# Cell division cycle 37 (CDC37) in Canis lupus

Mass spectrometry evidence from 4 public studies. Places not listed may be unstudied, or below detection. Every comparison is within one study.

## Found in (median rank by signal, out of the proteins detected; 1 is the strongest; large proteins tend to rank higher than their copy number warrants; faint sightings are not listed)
endothelial colony-forming cells  #720 of 7200 (1 study)
SI-6 cells (Canis lupus familiaris with Influenza A virus)  #780 of 1300 (1 study)
MDCK cells (Canis lupus familiaris with Influenza A virus)  #870 of 1300 (1 study)

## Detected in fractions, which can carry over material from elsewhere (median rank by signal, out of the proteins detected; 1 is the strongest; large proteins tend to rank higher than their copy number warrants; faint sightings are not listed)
jejunum, mucus  #700 of 3500 (1 study)
dog uterine stromal cells, extracellular vesicles  #660 of 2200 (1 study)
duodenum, mucus  #870 of 3300 (1 study)
proximal colon, mucus  #950 of 3200 (1 study)
distal colon, mucus  #1000 of 3600 (1 study)